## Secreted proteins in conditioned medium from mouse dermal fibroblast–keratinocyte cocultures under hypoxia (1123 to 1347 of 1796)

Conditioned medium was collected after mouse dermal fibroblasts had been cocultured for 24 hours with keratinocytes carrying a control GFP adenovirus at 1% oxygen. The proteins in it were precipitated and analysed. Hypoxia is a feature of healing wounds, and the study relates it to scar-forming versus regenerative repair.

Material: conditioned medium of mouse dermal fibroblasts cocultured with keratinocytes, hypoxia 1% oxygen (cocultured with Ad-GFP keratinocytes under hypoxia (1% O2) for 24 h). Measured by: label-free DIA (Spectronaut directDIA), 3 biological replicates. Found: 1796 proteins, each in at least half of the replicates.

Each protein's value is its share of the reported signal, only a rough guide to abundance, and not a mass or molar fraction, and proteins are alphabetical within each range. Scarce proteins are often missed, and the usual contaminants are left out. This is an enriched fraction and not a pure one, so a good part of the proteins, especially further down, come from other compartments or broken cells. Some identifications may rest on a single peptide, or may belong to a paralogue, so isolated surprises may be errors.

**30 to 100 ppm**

| Gene name | Name | Known location |
| --- | --- | --- |
| Acads | Short-chain specific acyl-CoA dehydrogenase, mitochondrial | mitochondrion |
| Acat2 | Acetyl-CoA acetyltransferase, cytosolic | cytoplasm and cytosol |
| Actl6a | Actin-like protein 6A | nucleus |
| Acyp1 | Acylphosphatase-1 |  |
| Ada | Adenosine deaminase | cell membrane and cell junction |
| Adam15 | Disintegrin and metalloproteinase domain-containing protein 15 | endomembrane system and cell junction |
| Adgrg1 | Adhesion G-protein coupled receptor G1 | cell membrane and secreted |
| Adh1 | Alcohol dehydrogenase 1 | cytoplasm |
| Adprh | ADP-ribosylhydrolase ARH1 |  |
| Ahcyl2/Ahcyl1 | Putative adenosylhomocysteinase 3 | cytoplasm and microsome |
| Aldh1a2/Aldh1a3 | Retinal dehydrogenase 2 | cytoplasm |
| Ankdd1b | Ankyrin repeat and death domain-containing protein 1B |  |
| Ap1g1 | AP-1 complex subunit gamma-1 | Golgi and cytoplasmic vesicle |
| Ap1m1 | AP-1 complex subunit mu-1 | Golgi and cytoplasmic vesicle |
| Ap2a1 | AP-2 complex subunit alpha-1 | cell membrane and membrane |
| Arhgap23 | Rho GTPase-activating protein 23 |  |
| Arpc5l | Actin-related protein 2/3 complex subunit 5-like protein | cytoplasm and cytoskeleton |
| Arsa | Arylsulfatase A | endoplasmic reticulum and lysosome |
| Atp5po | ATP synthase peripheral stalk subunit OSCP, mitochondrial | mitochondrion |
| B3GNT2 | N-acetyllactosaminide beta-1,3-N-acetylglucosaminyltransferase 2 | Golgi |
| Bax | Apoptosis regulator BAX | mitochondrion and cytoplasm |
| Bcap31 | B-cell receptor-associated protein 31 | endoplasmic reticulum |
| Bcl2l15 | Bcl-2-like protein 15 |  |
| Blvra | Biliverdin reductase A | cytoplasm and cytosol |
| Boc | Brother of CDO | membrane |
| Bpnt1 | 3'(2'),5'-bisphosphate nucleotidase 1 |  |
| C2 | Complement C2 | secreted and cell surface |
| C4b | Complement C4-B | secreted and cell surface |
| Cav1 | Caveolin-1 | Golgi and cell membrane |
| Cbx1 | Chromobox protein homolog 1 | nucleus |
| Ccdc124 | Coiled-coil domain-containing protein 124 | cytoplasm and cytoskeleton |
| Cd82 | CD82 antigen | cell membrane and cytoplasmic vesicle |
| Chit1 | Chitotriosidase-1 | secreted and lysosome |
| Chmp1a | Charged multivesicular body protein 1a | cytoplasm and endosome membrane |
| Chmp4b | Charged multivesicular body protein 4b | cytoplasm and cytosol |
| Chst14 | Carbohydrate sulfotransferase 14 | Golgi |
| Cln5 | Bis(monoacylglycero)phosphate synthase CLN5 | lysosome and membrane |
| Coch | Cochlin | secreted and extracellular space |
| Col17a1 | Collagen alpha-1(XVII) chain | cell junction and hemidesmosome |
| Colgalt1 | Procollagen galactosyltransferase 1 | endoplasmic reticulum |
| Cops2 | COP9 signalosome complex subunit 2 | cytoplasm and nucleus |
| Cops3 | COP9 signalosome complex subunit 3 | cytoplasm and nucleus |
| Cops4 | COP9 signalosome complex subunit 4 | cytoplasm and nucleus |
| Cops6 | COP9 signalosome complex subunit 6 | cytoplasm and nucleus |
| Cpne3 | Copine-3 | nucleus and cytoplasm |
| Creg1 | Protein CREG1 | secreted |
| Crim1 | Cysteine-rich motor neuron 1 protein | membrane |
| Ctbp1/Ctbp2 | C-terminal-binding protein 1 | cytoplasm and nucleus |
| Ctnnb1 | Catenin beta-1 | cytoplasm and nucleus |
| Ctnnd1 | Catenin delta-1 | cell junction and adherens junction |
| Ctso | Cathepsin O | lysosome |
| Dbn1 | Drebrin | cytoplasm and cell projection |
| Dcps | m7GpppX diphosphatase | cytoplasm and nucleus |
| Dctn1 | Dynactin subunit 1 | cytoplasm and cytoskeleton |
| Ddx21 | Nucleolar RNA helicase 2 | nucleus and nucleolus |
| Ddx6 | Probable ATP-dependent RNA helicase DDX6 | cytoplasm and p-body |
| Dlg1 | Disks large homolog 1 | cell membrane and basolateral cell membrane |
| Dlst | Dihydrolipoyllysine-residue succinyltransferase component of 2-oxoglutarate dehydrogenase complex, mitochondrial | mitochondrion and nucleus |
| Dnaja2 | DnaJ homolog subfamily A member 2 | membrane |
| Dnajb11 | DnaJ homolog subfamily B member 11 | endoplasmic reticulum |
| Dync1li1 | Cytoplasmic dynein 1 light intermediate chain 1 | cytoplasm and chromosome |
| Dync1li2 | Cytoplasmic dynein 1 light intermediate chain 2 | cytoplasm and cytoskeleton |
| Efna5 | Ephrin-A5 | cell membrane and membrane |
| Eif2a | Eukaryotic translation initiation factor 2A |  |
| Eif4g1 | Eukaryotic translation initiation factor 4 gamma 1 | cytoplasm and nucleus |
| Eif6 | Eukaryotic translation initiation factor 6 | cytoplasm and nucleus |
| Elavl1 | ELAV-like protein 1 | cytoplasm and nucleus |
| Enah | Protein enabled homolog | cytoplasm and cytoskeleton |
| Eng | Endoglin | cell membrane |
| Enoph1 | Enolase-phosphatase E1 | cytoplasm and nucleus |
| Epha4 | Ephrin type-A receptor 4 | cell membrane and cell projection |
| Ephx1 | Epoxide hydrolase 1 | microsome membrane and endoplasmic reticulum |
| F3 | Tissue factor | membrane |
| Farsb | Phenylalanine--tRNA ligase beta subunit | cytoplasm |
| Fhl2 | Four and a half LIM domains protein 2 | cytoplasm and nucleus |
| G3bp2 | Ras GTPase-activating protein-binding protein 2 | cytoplasm and stress granule |
| G6pdx | Glucose-6-phosphate 1-dehydrogenase X | cytoplasm and cytosol |
| Get3 | ATPase GET3 | cytoplasm and endoplasmic reticulum |
| Gfus | GDP-L-fucose synthase |  |
| Glb1 | Beta-galactosidase | lysosome |
| Glipr2 | Golgi-associated plant pathogenesis-related protein 1 | Golgi |
| Glrx3 | Glutaredoxin-3 | cytoplasm and cytosol |
| Gmppb | Mannose-1-phosphate guanylyltransferase catalytic subunit beta | cytoplasm |
| Gng12 | Guanine nucleotide-binding protein G(I)/G(S)/G(O) subunit gamma-12 | cell membrane |
| Gnpda2 | Glucosamine-6-phosphate deaminase 2 | cytoplasm |
| Golm1 | Golgi membrane protein 1 | Golgi |
| H1-0 | Histone H1.0 | nucleus and chromosome |
| H6pd | GDH/6PGL endoplasmic bifunctional protein | endoplasmic reticulum |
| Hk1 | Hexokinase-1 | mitochondrion and cytoplasm |
| Hmga2 | High mobility group protein HMGI-C | nucleus |
| Hmox1 | Heme oxygenase 1 | endoplasmic reticulum |
| Hspa13 | Heat shock 70 kDa protein 13 | microsome and endoplasmic reticulum |
| Hyal1 | Hyaluronidase-1 | secreted and lysosome |
| Hyi | Putative hydroxypyruvate isomerase |  |
| Ide | Insulin-degrading enzyme | cytoplasm and cytosol |
| Ifi202 | Interferon-activable protein 202 | cytoplasm and nucleus |
| Ifitm3 | Interferon-induced transmembrane protein 3 | cell membrane and late endosome membrane |
| Igf1 | Insulin-like growth factor 1 | secreted |
| Igsf10 | Immunoglobulin superfamily member 10 | secreted |
| Ilf3 | Interleukin enhancer-binding factor 3 | nucleus and nucleolus |
| Ilk | Scaffold protein ILK | cell junction and focal adhesion |
| Inhbb | Inhibin beta B chain | secreted |
| Ipo7 | Importin-7 | cytoplasm and nucleus |
| Jag1 | Protein jagged-1 | membrane and cell membrane |
| Jpt1 | Jupiter microtubule associated homolog 1 | nucleus and cytoplasm |
| Jpt2 | Jupiter microtubule associated homolog 2 | cytoplasm and nucleus |
| Kpna3 | Importin subunit alpha-4 | cytoplasm and nucleus |
| Lars1 | Leucine--tRNA ligase, cytoplasmic | cytoplasm |
| Layn | Layilin | membrane |
| Lipa | Lysosomal acid lipase/cholesteryl ester hydrolase | lysosome |
| Lman2 | Vesicular integral-membrane protein VIP36 | Golgi |
| Lyz1 | Lysozyme C-1 | secreted |
| Mad2l1 | Mitotic spindle assembly checkpoint protein MAD2A | nucleus and chromosome |
| Magoh/Magohb | Protein mago nashi homolog | nucleus and cytoplasm |
| Manba | Beta-mannosidase | lysosome |
| Mat2a | S-adenosylmethionine synthase isoform type-2 |  |
| Matn2 | Matrilin-2 | secreted |
| Mdk | Midkine | secreted |
| Mesd | LRP chaperone MESD | endoplasmic reticulum |
| Mgat2 | Alpha-1,6-mannosyl-glycoprotein 2-beta-N-acetylglucosaminyltransferase | Golgi |
| Mmp12 | Macrophage metalloelastase | secreted and extracellular space |
| Msln | Mesothelin | cell membrane and Golgi |
| Msrb3 | Methionine-R-sulfoxide reductase B3, mitochondrial | endoplasmic reticulum |
| Mtco2 | Cytochrome c oxidase subunit 2 | mitochondrion |
| Myg1 | MYG1 exonuclease | nucleus and nucleoplasm |
| Myof | Myoferlin | cell membrane and nucleus |
| Nans | N-acetylneuraminate-9-phosphate synthase | cytoplasm |
| Naxe | NAD(P)H-hydrate epimerase | mitochondrion and secreted |
| Nectin2 | Nectin-2 | cell membrane |
| Nif3l1 | NIF3-like protein 1 | cytoplasm and nucleus |
| Npm3 | Nucleoplasmin-3 | nucleus and nucleolus |
| Nptn | Neuroplastin | cell membrane and postsynaptic density |
| Nradd | Death domain-containing membrane protein NRADD | cell membrane and nucleus |
| Nrdc | Nardilysin | mitochondrion and cell projection |
| Ntn1 | Netrin-1 | secreted and cytoplasm |
| Ogn | Mimecan | secreted and extracellular space |
| Olfm1 | Noelin | secreted and synapse |
| Omd | Osteomodulin | secreted and extracellular space |
| Ostf1 | Osteoclast-stimulating factor 1 | cytoplasm |
| Pakap | PALM2-AKAP2 fusion protein | apical cell membrane |
| Papln | Papilin | secreted |
| Pappa | Pappalysin-1 | secreted |
| Pcsk9 | Proprotein convertase subtilisin/kexin type 9 | cytoplasm and secreted |
| Pdgfra | Platelet-derived growth factor receptor alpha | cell membrane and cell projection |
| Pfas | Phosphoribosylformylglycinamidine synthase | cytoplasm |
| Pfdn2 | Prefoldin subunit 2 | nucleus and cytoplasm |
| Pfkp | ATP-dependent 6-phosphofructokinase, platelet type | cytoplasm |
| Pgls | 6-phosphogluconolactonase | cytoplasm |
| Pgm3 | Phosphoacetylglucosamine mutase |  |
| Pgp | Glycerol-3-phosphate phosphatase |  |
| Phb2 | Prohibitin-2 | mitochondrion and cytoplasm |
| Pkp1 | Plakophilin-1 | nucleus and cytoplasm |
| Plaa | Phospholipase A-2-activating protein | nucleus and cytoplasm |
| Plcb3 | 1-phosphatidylinositol 4,5-bisphosphate phosphodiesterase beta-3 | cytoplasm and membrane |
| Plpp1 | Phospholipid phosphatase 1 | cell membrane and apical cell membrane |
| Podn | Podocan | secreted and extracellular space |
| Ppid | Peptidyl-prolyl cis-trans isomerase D | cytoplasm and nucleus |
| Ppp3cb | Serine/threonine-protein phosphatase 2B catalytic subunit beta isoform | cytoplasm |
| Ppt2 | Lysosomal thioesterase PPT2 | lysosome |
| Prcp | Lysosomal Pro-X carboxypeptidase | lysosome |
| Prkar2b | cAMP-dependent protein kinase type II-beta regulatory subunit | cytoplasm and cell membrane |
| Psmc4 | 26S proteasome regulatory subunit 6B | cytoplasm and nucleus |
| Psmd7 | 26S proteasome non-ATPase regulatory subunit 7 |  |
| Psmd9 | 26S proteasome non-ATPase regulatory subunit 9 |  |
| Ptgfrn | Prostaglandin F2 receptor negative regulator | endoplasmic reticulum and Golgi |
| Ptgr2 | Prostaglandin reductase 2 | cytoplasm |
| Ptpa | Serine/threonine-protein phosphatase 2A activator | cytoplasm and nucleus |
| Puf60 | Poly(U)-binding-splicing factor PUF60 | nucleus |
| Q91V76 | Ester hydrolase C11orf54 homolog | nucleus and cytoplasm |
| Qpct | Glutaminyl-peptide cyclotransferase | secreted |
| Rbm8a | RNA-binding protein 8A | nucleus and cytoplasm |
| Rcc2 | Protein RCC2 | nucleus and nucleolus |
| Rnase1 | Ribonuclease pancreatic | secreted |
| Rpl31 | Large ribosomal subunit protein eL31 | cytoplasm |
| Rpl35 | Large ribosomal subunit protein uL29 | cytoplasm |
| Rpl9 | Large ribosomal subunit protein uL6 | cytoplasm |
| Rpn2 | Dolichyl-diphosphooligosaccharide--protein glycosyltransferase subunit 2 | endoplasmic reticulum |
| Rps17 | Small ribosomal subunit protein eS17 | cytoplasm and nucleus |
| Samhd1 | Deoxynucleoside triphosphate triphosphohydrolase SAMHD1 | nucleus and chromosome |
| Sarnp | SAP domain-containing ribonucleoprotein | nucleus |
| Sec61a1 | Protein transport protein Sec61 subunit alpha isoform 1 | endoplasmic reticulum |
| Selenof | Selenoprotein F | endoplasmic reticulum |
| Sephs1 | Selenide, water dikinase 1 | cell membrane and nucleus |
| Sf1 | Splicing factor 1 | nucleus |
| Sf3a1 | Splicing factor 3A subunit 1 | nucleus |
| Sf3b1 | Splicing factor 3B subunit 1 | nucleus |
| Sfrp1 | Secreted frizzled-related protein 1 | secreted |
| Siae | Sialate O-acetylesterase | lysosome and cytoplasm |
| Sil1 | Nucleotide exchange factor SIL1 | endoplasmic reticulum |
| Smoc2 | SPARC-related modular calcium-binding protein 2 | secreted and extracellular space |
| Snrpb2 | U2 small nuclear ribonucleoprotein B'' | nucleus |
| Snx9 | Sorting nexin-9 | cytoplasmic vesicle membrane and cell membrane |
| Spint1 | Kunitz-type protease inhibitor 1 | secreted and cytoplasm |
| Spr | Sepiapterin reductase | cytoplasm |
| Srsf3 | Serine/arginine-rich splicing factor 3 | nucleus and cytoplasm |
| Srsf6 | Serine/arginine-rich splicing factor 6 | nucleus |
| Stx12 | Syntaxin-12 | endosome membrane and Golgi |
| Sugt1 | Protein SGT1 homolog | cytoplasm and nucleus |
| Tardbp | TAR DNA-binding protein 43 | nucleus and cytoplasm |
| Tbcb | Tubulin-folding cofactor B | cytoplasm and cytoskeleton |
| Tcea1 | Transcription elongation factor A protein 1 | nucleus |
| Tgfb1 | Transforming growth factor beta-1 proprotein | secreted and extracellular space |
| Thbs3 | Thrombospondin-3 |  |
| Thrap3 | Thyroid hormone receptor-associated protein 3 | nucleus and nucleoplasm |
| Thumpd1 | THUMP domain-containing protein 1 |  |
| Tmed10 | Transmembrane emp24 domain-containing protein 10 | endoplasmic reticulum and Golgi |
| Tmed9 | Transmembrane emp24 domain-containing protein 9 | endoplasmic reticulum and Golgi |
| Tnpo1 | Transportin-1 | cytoplasm and nucleus |
| Trim29 | Tripartite motif-containing protein 29 | cytoplasm and lysosome |
| Trnt1 | CCA tRNA nucleotidyltransferase 1, mitochondrial | mitochondrion and cytoplasm |
| Tubb2b | Tubulin beta-2B chain | cytoplasm and cytoskeleton |
| Twsg1 | Twisted gastrulation protein homolog 1 | secreted |
| U2af2 | Splicing factor U2AF 65 kDa subunit | nucleus |
| Ube2m | NEDD8-conjugating enzyme Ubc12 |  |
| Ufc1 | Ubiquitin-fold modifier-conjugating enzyme 1 |  |
| Uso1 | General vesicular transport factor p115 | cytoplasm and cytosol |
| Vapa | Vesicle-associated membrane protein-associated protein A | endoplasmic reticulum and cell membrane |
| Vars1 | Valine--tRNA ligase |  |
| Vasp | Vasodilator-stimulated phosphoprotein | cytoplasm and cytoskeleton |
| Vdac2 | Non-selective voltage-gated ion channel VDAC2 | mitochondrion and membrane |
| Vwa1 | von Willebrand factor A domain-containing protein 1 | secreted and extracellular space |
| Vwa5a | von Willebrand factor A domain-containing protein 5A |  |
| Wars1 | Tryptophan--tRNA ligase, cytoplasmic | cytoplasm |
| Xpo1 | Exportin-1 | cytoplasm and nucleus |
| Ythdf3 | YTH domain-containing family protein 3 | cytoplasm and cytosol |